HSPA1A – Heat shock 70 kDa protein 1A in Homo sapiens [P0DMV8] (entries 1 to 219 of 438)

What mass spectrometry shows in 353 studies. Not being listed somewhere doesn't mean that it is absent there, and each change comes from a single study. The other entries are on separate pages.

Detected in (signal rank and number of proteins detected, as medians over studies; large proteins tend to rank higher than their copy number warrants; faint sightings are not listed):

SEM cells  no. 14 of 8100 (1 study)
pancreatic β-like cell spheroids  no. 21 of 2400 (1 study)
BT-20 cells  no. 44 of 8100 (1 study)
OVCAR-8 cells  no. 39 of 6000 (1 study)
colon cancer cells  no. 43 of 6100 (1 study)
EBC-1 cells  no. 48 of 7100 (1 study)
pancreatic cancer cell lines  no. 36 of 3500 (1 study)
small airway  no. 32 of 2600 (1 study)
breast tumor  no. 43 of 4600 (3 studies, 10 to 43)
honeycomb cyst airway  no. 38 of 3500 (1 study)
retinal pigment epithelium  no. 54 of 7100 (1 study)
HCCLM3 cells  no. 53 of 5800 (1 study)
CD34+ hematopoietic stem/progenitor cells  no. 58 of 7000 (1 study)
SiHa cells  no. 30 of 1400 (1 study)
H4 neuroglioma cells  no. 47 of 3500 (1 study)
oral squamous cell carcinoma  no. 55 of 4600 (1 study)
iPSC-derived myoblasts  no. 62 of 5700 (1 study)
RS4;11 cells  no. 63 of 5800 (1 study)
Hs 766T cells  no. 43 of 2700 (1 study)
SeAx cells  no. 49 of 3500 (1 study)
PL45 cells  no. 43 of 2500 (1 study)
BxPC-3 cells  no. 47 of 2800 (4 studies, 46 to 48)
KG-1 cells  no. 71 of 6000 (1 study)
urinary bladder  no. 62 of 4600 (1 study)
Hs 578T cells  no. 69 of 5600 (2 studies, 47 to 91)
SKM-1 cells  no. 74 of 6000 (1 study)
RERF-LC-KJ cells  no. 55 of 3300 (1 study)
carotid atherosclerotic plaque  no. 39 of 1600 (1 study)
ascending colon  no. 47 of 2300 (1 study)
craniopharyngioma  no. 61 of 3600 (1 study)
urothelial tumor cells  no. 62 of 3700 (1 study)
PL-21 cells  no. 78 of 5700 (1 study)
lung tumor  no. 75 of 5000 (2 studies, 65 to 85)
MCF7-TR cells  no. 39 of 1300 (1 study)
infrarenal aorta  no. 53 of 2300 (1 study)
kidney organoids  no. 66 of 3500 (1 study)
ABC-1 cells  no. 65 of 3300 (1 study)
AsPC-1 cells  no. 57 of 2500 (1 study)
A549 cells (Homo sapiens with Influenza A virus)  no. 99 of 7100 (2 studies, 55 to 140)
Capan-2 cells  no. 58 of 2400 (1 study)
T47D cells  no. 71 of 3600 (3 studies, 38 to 100)
HPAF-II cells  no. 58 of 2300 (2 studies, 56 to 59)
bile duct  no. 64 of 2800 (2 studies, 53 to 75)
LN-229 cells  no. 67 of 2900 (1 study)
pancreatic neuroendocrine neoplasm  no. 100 of 7000 (1 study)
brainstem organoids  no. 69 of 3000 (1 study)
ARPE-19 cells  no. 120 of 8300 (1 study)
kidney cortex  no. 100 of 6200 (1 study)
WI-38 cells  no. 65 of 2500 (1 study)
adipocytes  no. 73 of 3000 (1 study)
A549 cells (Homo sapiens with Influenza B virus)  no. 97 of 5300 (1 study)
right atrium  no. 96 of 5200 (1 study)
urothelial tumoroids  no. 83 of 3800 (1 study)
SH-SY5Y cells  no. 85 of 4000 (5 studies, 15 to 150)
glomeruli  no. 77 of 3300 (2 studies, 48 to 110)
C-33 A cells  no. 50 of 1400 (1 study)
PANC-1 cells  no. 83 of 3700 (4 studies, 24 to 110)
HBLAK cells  no. 67 of 2400 (1 study)
kidney tubular epithelial cells  no. 130 of 9200 (1 study)
glomerulus  no. 52 of 1400 (2 studies, 45 to 58)
CFPAC-1 cells  no. 66 of 2300 (1 study)
nasal secretions  no. 53 of 1400 (1 study)
cartilage  no. 36 of 620 (1 study)
ACH-3P cells  no. 74 of 2600 (1 study)
MAST109 cells  no. 140 of 8700 (1 study)
pancreatic ductal adenocarcinoma xenograft (Homo sapiens with Mus musculus)  no. 78 of 2800 (1 study)
ML-2 cells  no. 110 of 5800 (1 study)
VM-Cub-1 cells  no. 73 of 2400 (1 study)
Huh7 cells (Homo sapiens with SARS coronavirus)  no. 120 of 6500 (1 study)
Mast97 cells  no. 140 of 8700 (1 study)
bladder cancer cell lines  no. 110 of 4900 (1 study)
UT-7 cells  no. 120 of 5900 (1 study)
SIG-M5 cells  no. 120 of 5800 (1 study)
SUIT-2 cells  no. 77 of 2500 (1 study)
esophagus  no. 110 of 4700 (2 studies, 63 to 150)
MM6 cells  no. 120 of 5900 (1 study)
lymph node  no. 70 of 2000 (1 study)
bronchoalveolar lavage fluid  no. 90 of 3300 (2 studies, 44 to 140)
HPDE cells  no. 79 of 2500 (1 study)
glioblastoma stem cells  no. 93 of 3400 (1 study)
KCNR cells  no. 150 of 8700 (1 study)
nasal mucosa  no. 100 of 4000 (1 study)
NBL-S cells  no. 100 of 3900 (1 study)
NCI-H1650 cells  no. 97 of 3300 (1 study)
KBM-7 cells  no. 150 of 7500 (1 study)
RT-112 cells  no. 88 of 2600 (1 study)
epidermis  no. 50 of 820 (2 studies, 30 to 70)
Tig120 fibroblasts  no. 100 of 3500 (1 study)
tear fluid  no. 98 of 3000 (3 studies, 15 to 110)
BT-549 cells  no. 140 of 6100 (2 studies, 66 to 220)
retina  no. 120 of 4100 (2 studies, 92 to 140)
epithelium overlying fibroblastic foci  no. 92 of 2500 (1 study)
HPAC cells  no. 90 of 2400 (1 study)
NALM-6 cells  no. 170 of 8100 (1 study)
iPSC-derived cardioids  no. 130 of 4600 (1 study)
dermis  no. 79 of 1800 (2 studies, 44 to 110)
BJ-5ta cells  no. 150 of 6400 (1 study)
monocyte-derived macrophages  no. 130 of 5100 (4 studies, 57 to 1100)
thyroid  no. 83 of 1900 (2 studies, 79 to 87)
oocytes  no. 83 of 1900 (1 study)
meibomian gland carcinoma cells  no. 120 of 3800 (1 study)
NB4 cells  no. 150 of 6000 (1 study)
kidney  no. 120 of 3900 (3 studies, 99 to 120)
OCI-AML3 cells  no. 140 of 5200 (2 studies, 120 to 160)
iPSC-derived podocytes  no. 120 of 3400 (1 study)
Mono-Mac-6 cells  no. 150 of 6000 (1 study)
fibroblastic foci  no. 100 of 2700 (1 study)
coronary artery  no. 59 of 880 (1 study)
NLF cells  no. 120 of 3600 (1 study)
gingival crevicular fluid  no. 60 of 880 (1 study)
Kasumi-1 cells  no. 150 of 5200 (2 studies)
lung  no. 130 of 3900 (4 studies, 29 to 160)
iPSC-derived cortical neurons  no. 150 of 4600 (1 study)
tumor pericytes  no. 160 of 5600 (1 study)
skeletal muscle myotubes  no. 130 of 3300 (1 study)
SET-2 cells  no. 170 of 5900 (1 study)
Huh7 cells (Homo sapiens with MERS coronavirus)  no. 190 of 6900 (1 study)
prefrontal cortex  no. 160 of 5000 (2 studies, 140 to 190)
NB1 cells  no. 190 of 6700 (1 study)
glioblastoma cells  no. 130 of 3200 (3 studies, 130 to 360)
CD4+CCR6+ T cells  no. 170 of 5000 (1 study)
OMM2.3 cells  no. 140 of 3300 (1 study)
mammary gland  no. 77 of 950 (1 study)
bone marrow leukemic blasts  no. 120 of 2200 (1 study)
cervix  no. 54 of 460 (1 study)
alveoli  no. 96 of 1400 (1 study)
RPE1 cells  no. 140 of 3000 (2 studies, 73 to 210)
head and neck squamous cell carcinoma tumor  no. 250 of 9200 (1 study)
sural nerve  no. 79 of 920 (1 study)
HEL92.1.7 cells  no. 200 of 5800 (1 study)
meningioma  no. 87 of 1100 (1 study)
midbrain organoids  no. 210 of 6300 (1 study)
internal thoracic artery endothelial cells  no. 150 of 3000 (1 study)
saliva  no. 81 of 900 (5 studies, 43 to 130)
sonicate fluid  no. 140 of 2700 (1 study)
skeletal muscle fibers  no. 120 of 1800 (5 studies, 87 to 230)
sputum  no. 66 of 530 (3 studies, 40 to 190)
MV4-11 cells  no. 220 of 6000 (3 studies, 200 to 420)
myospheres  no. 140 of 2500 (1 study)
intestinal organoids  no. 100 of 1200 (2 studies, 50 to 150)
temporal cortex  no. 230 of 5300 (1 study)
SW480 and SW620 cells  no. 190 of 3700 (1 study)
SW1710 cells  no. 160 of 2500 (1 study)
SNU-423 cells  no. 250 of 6600 (1 study)
MSTO-211H spheroids  no. 60 of 360 (1 study)
articular cartilage  no. 79 of 630 (1 study)
middle temporal gyrus  no. 180 of 3200 (1 study)
iPS cells  no. 180 of 3300 (4 studies, 160 to 210)
pleura  no. 240 of 5500 (1 study)
sensorimotor cortex  no. 180 of 3200 (1 study)
chorionic villi  no. 91 of 770 (1 study)
BJ fibroblasts  no. 170 of 2500 (1 study)
OCI cells  no. 180 of 2900 (1 study)
podocytes  no. 170 of 2400 (1 study)
blood platelets  no. 180 of 2600 (2 studies, 140 to 210)
OCI-AML5 cells  no. 270 of 5900 (1 study)
HSMM-C3 cells  no. 220 of 4100 (1 study)
tubulointerstitium  no. 130 of 1300 (1 study)
neurons  no. 270 of 5800 (1 study)
Ishikawa cells  no. 300 of 6800 (1 study)
double-positive cells  no. 270 of 5800 (1 study)
ME-1 cells  no. 280 of 5800 (1 study)
BE(2)-C cells  no. 270 of 5400 (2 studies, 27 to 510)
EOL-1 cells  no. 280 of 5900 (1 study)
vagina (microbial community with Homo sapiens)  no. 84 of 520 (1 study)
endothelial cells  no. 190 of 2700 (2 studies, 170 to 210)
umbilical artery  no. 84 of 500 (1 study)
U-937 cells  no. 290 of 5100 (2 studies, 250 to 330)
naive pluripotent stem cells  no. 270 of 4300 (1 study)
mural thrombus  no. 180 of 1700 (1 study)
trophoblast stem cells  no. 280 of 4400 (1 study)
SaOS-2 cells  no. 360 of 7000 (1 study)
UM-UC-3 cells  no. 280 of 4100 (2 studies)
MOLT-4 cells  no. 310 of 5000 (1 study)
SW620 cells  no. 320 of 5200 (2 studies, 220 to 410)
HUVEC  no. 290 of 4300 (3 studies, 130 to 340)
buccal epithelial cells  no. 94 of 440 (1 study)
HepaRG cells  no. 210 of 2200 (1 study)
hepatic progenitor cells  no. 260 of 3400 (1 study)
NT2-D1 cells  no. 310 of 4800 (1 study)
hepatocyte-like cells  no. 270 of 3300 (1 study)
cortical neurons  no. 220 of 2200 (1 study)
motor cortex  no. 260 of 3000 (1 study)
SD-1 cells  no. 370 of 5700 (1 study)
aortic endothelial cells  no. 310 of 3700 (1 study)
neural progenitor cells  no. 240 of 2200 (3 studies, 85 to 290)
lymphoblastoid cells  no. 320 of 3600 (2 studies, 120 to 520)
Burkitt lymphoma tumor  no. 380 of 4900 (1 study)
SK-N-BE(2) cells  no. 470 of 7600 (1 study)
blood  no. 170 of 950 (1 study)
nucleus pulposus  no. 59 of 120 (1 study)
proximal tubular epithelial cells  no. 440 of 6400 (1 study)
prostate tumor xenograft  no. 210 of 1500 (1 study)
aortic smooth muscle cells  no. 400 of 5300 (1 study)
neural retina  no. 160 of 810 (1 study)
NCM460 cells  no. 210 of 1300 (1 study)
ChiPS4 cells  no. 360 of 3900 (1 study)
dental calculus (microbial community with Homo sapiens)  no. 58 of 100 (1 study)
HFF cells infected with parasites (Toxoplasma gondii with Homo sapiens)  no. 390 of 4000 (1 study)
THP-1 cells (Homo sapiens with Mycobacterium marinum)  no. 360 of 3100 (1 study)
Hep3B2.1-7 cells  no. 530 of 6600 (1 study)
wound fluid  no. 180 of 750 (1 study)
glioma stem cells  no. 540 of 6800 (2 studies, 100 to 990)
H9 embryonic stem cells  no. 450 of 4600 (1 study)
exhaled breath condensate (Homo sapiens with Mycobacterium tuberculosis)  no. 110 of 240 (1 study)
Jurkat cells  no. 430 of 4000 (7 studies, 210 to 740)
PLB-985 cells  no. 540 of 5900 (1 study)
RD cells (Homo sapiens with Enterovirus A71)  no. 360 of 2600 (1 study)
Caki-1 cells  no. 340 of 2200 (1 study)
palmar fascia  no. 93 of 160 (1 study)
articular cartilage superficial zone  no. 85 of 120 (1 study)
dental plaque (microbial community with Homo sapiens)  no. 390 of 2500 (1 study)
Ramos cells  no. 550 of 4300 (2 studies, 430 to 670)
vertebral bone marrow  no. 230 of 760 (1 study)
skin epidermis  no. 140 of 240 (1 study)
aqueous humor  no. 290 of 940 (2 studies, 220 to 360)
telencephalic organoids  no. 730 of 5900 (1 study)
B-ALL cells  no. 430 of 1800 (1 study)
RD cells  no. 740 of 5100 (1 study)